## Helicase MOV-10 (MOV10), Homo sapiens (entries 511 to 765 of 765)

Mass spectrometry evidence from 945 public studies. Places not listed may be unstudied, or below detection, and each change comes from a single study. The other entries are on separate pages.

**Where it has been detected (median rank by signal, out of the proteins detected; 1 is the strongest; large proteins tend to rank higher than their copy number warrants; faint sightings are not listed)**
- nasal mucosa  #2700 of 4000 (1 study)
- metastatic pancreatic ductal adenocarcinoma tumor  #3500 of 7000 (1 study)
- colorectal tumor  #3800 of 8000 (2 studies, 2800 to 4800)
- AC16 cells (Homo sapiens with Severe acute respiratory syndrome coronavirus 2)  #2800 of 4400 (1 study)
- monocyte-derived macrophages  #3300 of 5800 (1 study)
- BE(2)-C cells  #3700 of 7400 (1 study)
- NCI-H660 cells  #4200 of 9500 (1 study)
- CD34+ bone marrow cells  #2800 of 4100 (1 study)
- liver metastasis  #3600 of 7000 (1 study)
- medulloblastoma tumor  #4000 of 8300 (1 study)
- articular chondrocytes  #3700 of 7200 (1 study)
- medulloblastoma  #3900 of 7700 (2 studies)
- LX-2 cells  #3800 of 7300 (2 studies, 2700 to 4900)
- bile duct  #3000 of 4600 (1 study)
- OCI-AML2 cells  #3000 of 4400 (1 study)
- naive T cells  #3300 of 5400 (1 study)
- anterior lens capsule  #3300 of 5500 (1 study)
- memory T cells  #3300 of 5500 (1 study)
- HL-60 cells  #3400 of 5700 (3 studies, 970 to 4000)
- BLM cells  #4000 of 7700 (1 study)
- iPSC-derived neurons  #3900 of 7500 (2 studies, 3400 to 4400)
- A549-ACE2 cells (Homo sapiens with Severe acute respiratory syndrome-related coronavirus)  #3400 of 5700 (1 study)
- T2 cells  #3100 of 4700 (1 study)
- head and neck squamous cell carcinoma tumor  #4400 of 9200 (1 study)
- colon mucosa  #3200 of 4900 (1 study)
- CD4+CCR6+ T cells  #3300 of 5000 (1 study)
- AML blasts  #3300 of 5000 (1 study)
- VL-17A cells  #3700 of 6100 (1 study)
- aortic smooth muscle cells  #3400 of 5300 (1 study)
- prostate cancer organoids  #4000 of 7100 (1 study)
- germinal vesicle oocytes  #3700 of 6000 (1 study)
- iPSC-derived cortical neurons  #3600 of 5500 (2 studies, 3200 to 3900)
- SK-MEL-147 cells  #4300 of 8000 (1 study)
- DU145 cells  #3900 of 6200 (2 studies, 3800 to 3900)
- mammary xenograft tumor (Homo sapiens with Mus musculus)  #4500 of 8100 (1 study)
- differentiated neural progenitor cells  #3900 of 5900 (1 study)
- colon goblet cells  #4100 of 6800 (1 study)
- iPSC-derived neural cells  #4700 of 8300 (1 study)
- leukemic stem/progenitor cells  #4600 of 7800 (1 study)
- transplanted colon organoids  #4300 of 6700 (1 study)
- telencephalic organoids  #4000 of 5900 (1 study)
- iPSC-derived dopaminergic neurons  #5100 of 8800 (1 study)
- MV4-11 cells  #5200 of 8400 (2 studies, 5100 to 5200)
- MAST109 cells  #5300 of 8700 (1 study)
- Mast97 cells  #5500 of 8700 (1 study)
- OPM-2 cells  #5400 of 8100 (1 study)
- KCNR cells  #5700 of 8700 (1 study)

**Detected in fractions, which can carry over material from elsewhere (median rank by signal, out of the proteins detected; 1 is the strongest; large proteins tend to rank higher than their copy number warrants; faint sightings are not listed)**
- naive pluripotent stem cells, chromatin  #34 of 5600 (1 study)
- LAPC-4 cells, extracellular vesicles  #110 of 5600 (1 study)
- SupT1 cells, virions (Homo sapiens with Human immunodeficiency virus 1)  #37 of 370 (1 study)
- culture medium, virions (Mason-Pfizer monkey virus with Homo sapiens)  #30 of 140 (1 study)
- HEK293T cells, microsomes  #220 of 6400 (1 study)
- mammary epithelial cells, ribosomes  #120 of 880 (1 study)
- metastatic melanoma tissue, extracellular vesicles  #340 of 6000 (1 study)
- Expi293F cells, ribosomes  #94 of 410 (1 study)
- Huh7 cells, cytoplasm  #360 of 5700 (1 study)
- HEK293 cells, polysome fractions 11-20  #240 of 2300 (1 study)
- HIPEC cells, extracellular vesicles  #240 of 2200 (1 study)
- HEK293F cells, sucrose cushion pellet  #230 of 2000 (1 study)
- fibroblasts, organelles  #440 of 6700 (1 study)
- fibroblasts, organelles (Homo sapiens with Murine respirovirus)  #480 of 6700 (1 study)
- HEK293 cells, polysome fractions 9-10  #320 of 2900 (1 study)
- fibroblasts, ribosomes  #120 of 400 (1 study)
- Huh7 cells, polysomes (Homo sapiens with Zika virus)  #190 of 960 (1 study)
- keratinocytes, integrin adhesion complexes  #240 of 1500 (1 study)
- Huh7 cells, polysomes  #220 of 990 (1 study)
- Huh7 cells, polysomes (Homo sapiens with Poliovirus)  #220 of 990 (1 study)
- RPE1 cells, chromatin  #520 of 4600 (1 study)
- HIPEC cells, extracellular vesicles (Homo sapiens with Human betaherpesvirus 5)  #380 of 2300 (1 study)
- liver, microsomes  #500 of 3800 (1 study)
- Huh7 cells, polysomes (Homo sapiens with Dengue virus)  #240 of 880 (1 study)
- U2OS cells, microtubule-enriched residue  #480 of 2800 (1 study)
- Jurkat cells, extracellular vesicles  #540 of 3100 (2 studies, 460 to 620)
- K562 cells, NP-40-soluble fraction  #720 of 5400 (1 study)
- Huh7 cells, nucleus  #640 of 4200 (1 study)
- MCF-7 cells, extracellular vesicles  #480 of 2000 (1 study)
- H1299 cells, nuclear inclusions  #650 of 3300 (1 study)
- trophectoderm stem cells, nanovesicles  #520 of 2100 (1 study)
- HCT116 cells, cytoplasm  #660 of 2700 (1 study)
- MDA-MB-468 cells, culture medium  #690 of 2400 (1 study)
- fibroblasts, nucleus  #1200 of 6600 (1 study)
- fibroblasts, nucleus (Homo sapiens with Murine respirovirus)  #1300 of 6600 (1 study)
- iPSC-derived cardiac fibroblast matrix, decellularized extracellular matrix  #1200 of 5700 (1 study)
- fibroblasts, cytosol  #1300 of 6100 (1 study)
- kidney organoids, extracellular matrix  #970 of 3500 (1 study)
- fibroblasts, cytosol (Homo sapiens with Murine respirovirus)  #1300 of 5900 (1 study)
- kidney organoids, cellular fraction  #1100 of 4100 (1 study)
- IMR-90 cells, insoluble fraction  #1500 of 7300 (1 study)
- rhabdomyosarcoma cells, membranes  #1200 of 4500 (1 study)
- HEK293F cells, cytoplasm  #1400 of 5700 (1 study)
- engineered vascular tissue, ECM-enriched extract (guanidine)  #1700 of 7800 (1 study)
- HEK293 cells, mitochondria  #1900 of 7000 (2 studies)
- engineered vascular tissue, soluble extract  #2400 of 8100 (1 study)

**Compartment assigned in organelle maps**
- nucleus  U2OS cells, NCI-H1975 cells, NCI-H2009 cells, NCI-H727 cells
- high-density nucleosol, including ribosome  HCC827 cells, MCF7 cells, NCI-H322 cells, U251 cells

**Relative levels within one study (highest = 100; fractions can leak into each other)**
- soft tissue cancer cell lines 100, thyroid cancer cells 91, bone cancer cell lines 86, biliary tract cancer cell lines 82, down to prostate cancer cell lines 40
- HCC1937 cells 100, HCC70 cells 82, LCC2 cells 78, MCF7 cells 77, down to HCC1569 cells 54
- BT-20 cells 100, CAL-51 cells 92, HCC1419 cells 72, MCF7 cells 69, down to HCC1143 cells 51
- hepatocytes 100, hepatic stellate cells 57, liver sinusoidal endothelial cells 46, Kupffer cells 11
- RKO cells 100, HT-29 cells 55, induced pluripotent stem cells 54
- ACHN cells 100, A-498 cells 100, Caki-2 cells 52, ECRF24 cells 21, down to Caki-1 cells 20
- SET-2 cells 100, RS4;11 cells 90, THP-1 cells 89, U-937 cells 88, down to MV4-11 cells 3
- G-361 cells 100, SH-4 cells 84, SK-MEL-3 cells 75, RPMI-7951 cells 73, down to SK-MEL-1 cells 48
- KYSE-270 cells 100, SU.86.86 cells 88, COR-L24 cells 51, TT cells 50
- 2102Ep cells 100, foreskin fibroblasts 32
- fractions of trophectoderm stem cells: nanovesicles 100, extracellular vesicles 17, whole 15
- A431 cells 100, Jurkat cells 65, K562 cells 61, NCI-H2030 cells 51, down to SK-MEL-147 cells 10
- AsPC-1 cells 100, PANC-1 cells 50, MIA PaCa-2 cells 29, HPAC cells 27, down to SW1990 cells 6
- Jurkat cells 100, K562 cells 97, HepG2 cells 84, HEK293 cells 65, down to A549 cells 13
- NCI-H1437 cells culture medium 100, NCI-H1975 cells culture medium 56, NCI-H23 cells culture medium 46
- GIN28 cells 100, astrocytes 27, GIN8 cells 16, GIN31 cells 11
- GIN28 cells membranes 100, astrocytes membranes 74, GIN8 cells membranes 39, GIN31 cells membranes 10
- A2780 cells 100, CaOV3 cells 59, IGROV1 cells 55, SK-OV-3 cells 39, down to KURAMOCHI cells 23
- fractions of HEK293T cells: microsomes 100, REEP5-positive ER membrane vesicles 41, whole 29
- fractions of HEK293T cells: microsomes 100, SEC61b-positive ER membrane vesicles 43, whole 22

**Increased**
- interferon alpha (500 U/mL, 16 h) vs untreated, in eGFP-expressing cells — human A549 cells with doxycycline-induced expression of a V5-tagged protein — 1.9x (n=3)
- adrenocortical tumour vs normal adrenal tissue — adrenal gland tissue from children — 2.3x (n=32)
- EBV infection (2 days) vs uninfected — primary B cells isolated from human peripheral blood and cultured — 1.6x (n=3)
- EBV infection (4 days) vs uninfected — primary B cells isolated from human peripheral blood and cultured — 5.8x (n=3)
- EBV infection (7 days) vs uninfected — primary B cells isolated from human peripheral blood and cultured — 5.6x (n=3)
- EBV infection (14 days) vs uninfected — primary B cells isolated from human peripheral blood and cultured — 5.3x (n=3)
- EBV infection (28 days) vs uninfected — primary B cells isolated from human peripheral blood and cultured — 4.7x (n=3)
- 100 U interferon-beta vs vehicle at time point 7 — primary human CD4 T cells — 2x (n=4)
- 1000 U interferon-beta vs vehicle at time point 7 — primary human CD4 T cells — 1.9x (n=4)
- development group (neonates and infants) vs children and adults — brain microvessels isolated from post-mortem human cortex — 1.8x (n=10)
- doxycycline-induced EWSR1-ERG knockdown vs untreated — human CHLA-25 Ewing sarcoma cells with doxycycline-inducible EWSR1-ERG shRNA — 1.5x (n=3)
- colon tumour vs non-tumour mucosa — extracellular vesicles isolated from the interstitium of human colon tissue — 2.7x (n=10)
- embryoid body differentiation vs undifferentiated stem cells — embryoid bodies differentiated from human HS980 embryonic stem cells vs human HS980 embryonic stem cells — 1.5x (n=3)
- USP18 knockout vs wild type, both treated with IFN — human HAP1 cells — 1.9x (n=3)
- IFNα2a vs untreated, in USP18 knockout — human HAP1 cells — 1.9x (n=3)
- NAA30 knockout vs wild type — human HAP1 cells — 3x (n=4)
- NAA35 knockout vs wild type — human HAP1 cells — 3.1x (n=4)
- NAA38 knockout vs wild type — human HAP1 cells — 2.4x (n=4)
- gefitinib-resistant HCC827/GR vs parental HCC827 — human HCC827 lung adenocarcinoma cells — 2.2x (n=3)
- MERS-CoV infection (24 h) vs mock — human Huh7 hepatoma cells — 1.3x (n=3)
- induced hepatocytes vs iPSCs, both control — induced hepatocytes differentiated from human iPSCs in culture vs human induced pluripotent stem cells — 2.8x (n=5)
- day 1 vs day 0 of neuronal differentiation — H9 human embryonic stem cells differentiating into induced neurons by NGN2 induction — 1.3x (n=2)
- iPSC 201B7 vs parental dermal fibroblasts — human induced pluripotent stem cells 201B7 vs human dermal fibroblasts HDF1388 in culture — 1.6x (n=3)
- day 17 of differentiation vs day 0 — human induced pluripotent stem cells differentiated into keratinocytes in culture — 2.6x (n=5)
- day 11 of differentiation vs day 0 iPSCs — human Ff-I01 iPSCs differentiated into hepatocyte-like cells in 2D culture — 2.3x (n=3)
- day 13 of differentiation vs day 0 iPSCs — human Ff-I01 iPSCs differentiated into hepatocyte-like cells in 2D culture — 3.2x (n=3)
- day 17 of differentiation vs day 0 iPSCs — human Ff-I01 iPSCs differentiated into hepatocyte-like cells in 2D culture — 2.2x (n=2)
- day 21 of differentiation vs day 0 iPSCs — human Ff-I01 iPSCs differentiated into hepatocyte-like cells in 2D culture — 3.2x (n=3)
- chronic BRAF-inhibitor resistant vs parental, both DMSO-treated — human K029A melanoma cells — 1.8x (n=3)
- lung tumor vs normal tumor-adjacent tissue — lung tissue of non-small cell lung cancer patients — 1.6x (n=25)
- cisplatin-resistant vs cisplatin-sensitive — human MDA-MB-231 triple-negative breast cancer cells — 1.9x (n=3)
- NEDD4 siRNA knockdown vs control siRNA — human MDA-MB-231 breast cancer cells — 1.5x (n=3)
- M1 polarization (LPS + IFN-gamma) vs M2 polarization (IL-4 + IL-13) — in vitro polarized macrophages derived from blood monocytes of healthy donors — 3.2x (n=3)
- CAF-induced MDSC vs immature dendritic cells — monocyte-derived myeloid cells from healthy human blood donors — 1.6x (n=3)
- IFN-γ (24 h) vs no IFN-γ, both with negative control siRNA — human NCI-H1944 lung adenocarcinoma cells — 1.3x (n=3)
- IFN-γ (24 h) vs no IFN-γ, both with PTP4A1 siRNA — human NCI-H1944 lung adenocarcinoma cells — 1.3x (n=3)
- IFN-γ (48 h) vs no IFN-γ, both with PTP4A1 siRNA — human NCI-H1944 lung adenocarcinoma cells — 1.4x (n=3)
- RMC-7977 (168 h) vs DMSO — human PANC-1 pancreatic cancer cells — 1.8x (n=3)
- acinar cell carcinoma vs normal — formalin-fixed paraffin-embedded pancreas tissue from people — 5.9x (n=9)
- pancreatoblastoma vs normal — formalin-fixed paraffin-embedded pancreas tissue from people — 14x (n=9)
- enlarged cells vs contact-inhibited cells, both in palbociclib for 6 days — human RPE1 cells arrested in G1 with palbociclib — 1.6x (n=3)
- IFNγ priming vs no priming, both infected with EPEC-1 for 2 h — human SNU-C5 colorectal cancer cells — 1.3x (n=2)
- SW620 vs SW480 cells — human SW620 colorectal adenocarcinoma cells vs human SW480 colorectal adenocarcinoma cells — 1.5x (n=3)
- PMA-differentiated M0 macrophages vs undifferentiated THP-1 monocytes — PMA-differentiated human THP-1 macrophages vs human THP-1 cells — 1.8x (n=3)
- 2% DMSO vs N2B27 medium without DMSO — human naive pluripotent stem cells differentiated in 2D culture toward trophectoderm — 1.6x
- DON vs untreated — human U937 promonocytic cells — 1.4x (n=3)
- DON plus prostratin vs untreated — human U937 promonocytic cells — 1.4x (n=3)

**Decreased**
- term vs second trimester gestation — extracellular vesicles isolated from human amniotic fluid — 2.2x (n=6)
- day 43 vs day 0 of differentiation — human cerebral organoids derived from stem cells — 1.7x (n=4)
- cortical organoids (IDMA medium) vs undifferentiated iPSCs — 10-week cortical organoids differentiated from human induced pluripotent stem cells vs human induced pluripotent stem cells (UCLiOO017-A-1 line) — 21x (n=3)
- 5 µM FRB44 vs untreated — patient-derived GNS166 glioma stem cells cultured as adherent neural stem cell cultures — 1.7x (n=4)
- 5 µM FRB56 vs untreated — patient-derived GNS166 glioma stem cells cultured as adherent neural stem cell cultures — 1.9x (n=4)
- miR-497-5p mimic vs negative control mimic — human HCT116 colorectal cancer cells — 2.1x (n=3)
- miR-34a vs negative control siRNA — human HEK293T cells — 1.5x (n=5)
- 14 days on 2D polystyrene vs day 0 — CD34-positive hematopoietic stem cells from mobilized peripheral blood of healthy donors, expanded in vitro — 1.5x (n=4)
- 14 days on 3D PDMS scaffolds vs day 0 — CD34-positive hematopoietic stem cells from mobilized peripheral blood of healthy donors, expanded in vitro — 1.6x (n=4)
- HNF4A DNA-binding domain deletion vs wild type, at day 9 — hepatic progenitor cells (day 9 of differentiation) derived from human embryonic stem cells — 2.5x (n=4)
- serum-free substitute vs fetal bovine serum at seeding, 3 weeks culture — 3D spheroids of primary human hepatocytes — 1.7x (n=4)
- testosterone, follistatin and myokine cocktail combined vs untreated — human embryonic stem cell-derived skeletal muscle myotubes (GENEA016 line) differentiated in culture — 1.7x (n=3)
- follistatin vs untreated — human embryonic stem cell-derived skeletal muscle myotubes (GENEA016 line) differentiated in culture — 1.9x (n=3)
- NCGC-6782 (1 µM, 24 h) vs DMSO — human HT-1080 cells — 1.6x (n=4)
- 25 µM mitragynine (24 h) vs DMSO vehicle — human HT-29 colorectal adenocarcinoma cells — 2x (n=5)
- 50 µM mitragynine (24 h) vs DMSO vehicle — human HT-29 colorectal adenocarcinoma cells — 2x (n=5)
- poliovirus (3 h) vs mock — polysomes isolated from human Huh7 cells — 2.9x (n=3)
- poliovirus (4 h) vs mock — polysomes isolated from human Huh7 cells — 2.2x (n=3)
- day 7 vs day 0 of differentiation — human imBMEP-A immortalized bone marrow erythroid progenitor cells — 1.8x (n=8)
- DMAG-17 (3 days) vs untreated — proliferative early-passage human IMR90 lung fibroblasts — 1.8x (n=3)
- Ngn2-induced neurons (18 days) vs hiPSCs — human hiPSC-derived Ngn2-induced neurons vs human hiPSCs — 4.7x (n=2)
- day 10 vs day 0 of neuronal differentiation — H9 human embryonic stem cells differentiating into induced neurons by NGN2 induction — 1.6x (n=2)
- day 12 vs day 0 of neuronal differentiation — H9 human embryonic stem cells differentiating into induced neurons by NGN2 induction — 2x (n=2)
- day 7 of neuronal induction vs undifferentiated iPSCs — human iPSC-derived cells carrying doxycycline-inducible NGN2, cultured feeder-free — 3.7x (n=3)
- day 14 of neuronal induction vs undifferentiated iPSCs — human iPSC-derived cells carrying doxycycline-inducible NGN2, cultured feeder-free — 3.7x (n=3)
- day 60 vs day 5 of maturation, wild type — human iPSC-derived cardiomyocytes — 20x (n=3)
- day 60 vs day 5 of maturation, cTnC D65A mutant — human iPSC-derived cardiomyocytes — 6.5x (n=3)
- day 3 of neuronal differentiation vs undifferentiated iPSCs — human KOLF2.1J iPSCs differentiated into neurons in culture — 1.9x (n=5)
- day 7 of neuronal differentiation vs undifferentiated iPSCs — human KOLF2.1J iPSCs differentiated into neurons in culture — 4.7x (n=5)
- day 10 of neuronal differentiation vs undifferentiated iPSCs — human KOLF2.1J iPSCs differentiated into neurons in culture — 3.9x (n=5)
- day 14 of neuronal differentiation vs undifferentiated iPSCs — human KOLF2.1J iPSCs differentiated into neurons in culture — 3.9x (n=5); this study has 2 more such comparisons
- day 5 vs day 0 of doxycycline-induced NGN3 differentiation — human NGN3-inducible iPSC-derived neurons (NGN3m line) differentiated in culture — 2.4x (n=3)
- day 7 of differentiation vs day 0 iPSCs — human Ff-I01 iPSCs differentiated into hepatocyte-like cells in 2D culture — 1.3x (n=3)
- 10-fold excess cysteine vs complete medium (24 h) — human K562 cells — 1.7x (n=4)
- day 34 vs day 22 of differentiation — kidney organoids differentiated from human induced pluripotent stem cells — 1.6x (n=3)
- TGF-β1 (72 h) vs untreated — culture medium of human kidney PDGFRβ+ mesenchymal cells — 2x (n=3)
- differentiation day 1 (24 h) vs proliferating myoblasts (day -1) — immortalized human KM155C25 skeletal muscle satellite cells — 1.3x (n=3)
- differentiation day 2 (48 h) vs proliferating myoblasts (day -1) — immortalized human KM155C25 skeletal muscle satellite cells — 1.4x (n=3)
- differentiation day 3 (72 h) vs proliferating myoblasts (day -1) — immortalized human KM155C25 skeletal muscle satellite cells — 1.6x (n=3)
- differentiation day 4 (96 h) vs proliferating myoblasts (day -1) — immortalized human KM155C25 skeletal muscle satellite cells — 1.6x (n=3)
- co-culture with neural progenitor cells vs spheroids alone — human MCF-7 breast cancer cells FACS-sorted from 3D spheroids — 1.4x (n=4)
- STARD7 shRNA knockdown vs control shRNA — human MCF7 breast cancer cells — 5.3x (n=3)
- tamoxifen-resistant (TAMR) vs parental, both serum-starved and unstimulated — human MCF7 breast cancer cells — 1.6x (n=3)
- tamoxifen-resistant (TAMR) cells with 4-hydroxytamoxifen vs parental cells in normal medium — human MCF7 breast cancer cells — 1.7x (n=3)
- MDA-MB-231 triple-negative breast cancer cells vs non-tumorigenic MCF-10A cells — human MDA-MB-231 breast cancer cells vs human MCF-10A breast epithelial cells — 2.8x (n=9)
- day 10 vs day 1 of differentiation, with IGF1 — primary human myotubes differentiated in culture from skeletal muscle myoblasts in serum-free medium — 3.5x (n=4)
- TGF-beta (24 h) vs unstimulated — human NCI-H1975 lung carcinoma cells — 1.8x (n=3)
- day 21 neural stem cells vs day 0 iPSCs — 3D neural stem cell spheroids derived from human SBAD2 iPSCs by neural induction vs human SBAD2 induced pluripotent stem cells — 3.6x (n=5)
- day 8 vs day 0 of neuronal induction, 2D culture — human ReNcell neural stem cells differentiated into neurons — 1.5x (n=2)
- day 18 vs day 0 of neuronal induction, 2D culture — human ReNcell neural stem cells differentiated into neurons — 1.6x (n=2)
- day 18 vs day 0 of neuronal induction, 3D culture — human ReNcell neural stem cells differentiated into neurons — 1.3x (n=2)
- miR-195-5p mimic vs negative control mimic — human RKO colorectal cancer cells — 1.6x (n=3)
- miR-497-5p mimic vs negative control mimic — human RKO colorectal cancer cells — 2x (n=3)
- PIK3R2 siRNA vs nonspecific siRNA — human SKOV3 ovarian cancer cells — 1.5x (n=3)
- 500 nM decitabine vs untreated — human SKOV3-IP1 ovarian cancer cells — 1.5x (n=3)
- chronic vs acute stimulation at day 6 — in vitro stimulated primary human T cells — 1.8x (n=3)
- TA shRNA knockdown vs no knockdown, both with doxycycline for 9 days — human WaGa Merkel cell carcinoma cells — 1.7x (n=3)
- aging vs control — human WI-38 fibroblast cells — 1.8x

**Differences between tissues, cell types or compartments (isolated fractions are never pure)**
- immune-enriched vs tumor-enriched cellular neighborhood — archival FFPE triple-negative breast cancer tissue, laser-microdissected cellular neighborhoods — 2.3x lower (n=4)
- nucleus vs cytosol, resting cells — Homo sapiens CD4+ T cells — 1.7x lower (n=3)
- membrane/organelle fraction vs cytosol, resting cells — Homo sapiens CD4+ T cells — 1.9x lower (n=3)
- nucleus vs cytoplasm in mock-infected cells — Homo sapiens cultured cells — 2.9x higher (n=4)
- embryonic stem cells vs foreskin fibroblasts — Homo sapiens — quantified only in Fibroblasts (n=3)
- FOXJ1-positive vs FOXJ1-negative epithelium — laser-microdissected epithelial cells from human fallopian tube lesions and high-grade serous carcinoma — 2x lower (n=25)
- microsomes vs cell lysate — human HEK293T cells expressing cleavable epitope-tagged REEP5 — 3.3x higher (n=3)
- microsomes vs cell lysate — human HEK293T cells expressing cleavable epitope-tagged SEC61b — 4.5x higher (n=3)
- HUVECs vs iPSCs — Homo sapiens — 1.8x lower (n=3)
- hiPS cells vs HEK293 cells, both carrying inducible KRAB-dCas9 — Homo sapiens — 2.5x higher (n=3)
- KURAMOCHI vs OVSAHO cells — Homo sapiens — 1.6x lower (n=6)
- KURAMOCHI vs NIHOVCAR3 cells — Homo sapiens — 1.7x lower (n=6)
- KURAMOCHI vs CAOV3 cells — Homo sapiens — 2.5x lower (n=6)
- MCF-7 vs HEK293 cells — Homo sapiens — 2.7x lower (n=3)
- nucleus vs cytosol — human neural stem cells — 1.6x lower (n=4)
- islets vs exocrine tissue, non-pregnant — Homo sapiens — 1.6x lower (n=6)
- RKO cells vs iPSCs — Homo sapiens — 1.8x higher (n=3)
- extruded nanovesicles vs whole cell lysate — Homo sapiens trophectoderm stem cells — 5.7x higher (n=5)

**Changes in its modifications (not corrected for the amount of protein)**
- K539 acetylation (Q9HCE1): HDAC3 knockout with catalytically inactive HDAC3 vs wild type — human HAP1 cells — 1.5x lower (n=3)
- K71 acetylation (Q9HCE1): HDAC3 knockout with catalytically inactive HDAC3 vs wild type — human HAP1 cells — 1.3x lower (n=3)
- K714 acetylation (Q9HCE1): HDAC3 knockout with catalytically inactive HDAC3 vs wild type — human HAP1 cells — 1.5x lower (n=3)
- K816 ubiquitination (GlyGly-Lys) (Q9HCE1): SARS-CoV-2 infection (24 h) vs mock — human A549-ACE2 cells — 2.2x lower (n=4)
- S432 phosphorylation (Q9HCE1): 10% serum (10 min) vs untreated — human cardiac myocytes (HCM) in culture — 1.9x higher (n=4)
- S814 phosphorylation (Q9HCE1): 10% serum (10 min) vs untreated — human DLD-1 cells — 5.5x lower (n=4)
- S815 phosphorylation (Q9HCE1): vvDD-IL2 vaccinia virus infection vs mock — human PANC-1 pancreatic carcinoma cells — 7.8x higher (n=4)
- S966 phosphorylation (Q9HCE1): vvDD-IL2 vaccinia virus infection vs mock — human PANC-1 pancreatic carcinoma cells — 1.7x higher (n=4)
- S969 phosphorylation (Q9HCE1): hypoxia and glucose deprivation vs normoxia and glucose-replete — human 5637 bladder cancer cells — 1.7x higher (n=3)
- S969 phosphorylation (Q9HCE1): CT45 siRNA vs control siRNA, untreated — human 59M ovarian cancer cells — 1.8x higher (n=4)
- S969 phosphorylation (Q9HCE1): activation for 6 h vs unstimulated — human Jurkat T cells — 1.9x lower (n=3)
- S969 phosphorylation (Q9HCE1): cisplatin for 24 h vs untreated, V5-CT45 cells — human OVCAR5 ovarian cancer cells — 3.4x lower (n=4)
- S969 phosphorylation (Q9HCE1): 2 µM rosiglitazone vs solvent control — differentiated human SGBS adipocytes at day 12 — 3.4x higher (n=4)
- S969 phosphorylation (Q9HCE1): differentiated adipocytes (solvent) vs preadipocytes — differentiated human SGBS adipocytes at day 12 vs human SGBS preadipocytes — 3.5x lower (n=4)
- S992 phosphorylation (Q9HCE1): okadaic acid vs untreated — human retinal pigment epithelial cells — 1.8x higher (n=3)
- T160 phosphorylation (Q9HCE1): 10% serum (10 min) vs untreated — human DLD-1 cells — 2.9x lower (n=4)
- T160 phosphorylation (Q9HCE1): 10% serum (10 min) vs untreated — human HaCaT cells — 3.7x higher (n=4)